Gallus gallus SIRT5, NAD-dependent protein deacylase sirtuin-5, mitochondrial [E1BRE2]

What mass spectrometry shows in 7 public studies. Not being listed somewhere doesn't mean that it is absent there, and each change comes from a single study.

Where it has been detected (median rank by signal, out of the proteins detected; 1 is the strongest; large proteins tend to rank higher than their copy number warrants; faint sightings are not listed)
DF-1 cells	no. 1300 of 2800 (1 study)
brain	no. 2200 of 6300 (1 study)
DF-1 cells (Gallus gallus with Infectious bursal disease virus)	no. 1500 of 2900 (1 study)
liver	no. 2300 of 5300 (1 study)
midbrain	no. 2900 of 5800 (1 study)
DT40 cells	no. 3400 of 6100 (1 study)
chondrogenic micromass culture	no. 3800 of 5900 (1 study)

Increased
day 15 vs day 1 of chondrogenic culture — chondrogenic micromass cultures from chicken embryonic limb bud chondroprogenitor cells — 1.7x (n=3)
day 6 vs day 1 of chondrogenic culture — chondrogenic micromass cultures from chicken embryonic limb bud chondroprogenitor cells — 2x (n=3)

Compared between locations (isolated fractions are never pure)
migrasomes (trypsin) vs cell body — Gallus gallus embryo cells — 1.3x higher (n=2)